Danio rerio si:ch1073-174d20.2 AFG3-like protein 1

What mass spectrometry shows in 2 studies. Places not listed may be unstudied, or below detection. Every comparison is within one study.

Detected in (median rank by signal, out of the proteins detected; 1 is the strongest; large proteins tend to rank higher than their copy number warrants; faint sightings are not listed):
- ventricle [rank 1800 of 5000 (1 study)]
- atrium [rank 1900 of 5300 (1 study)]
- embryo [rank 3200 of 7700 (1 study)]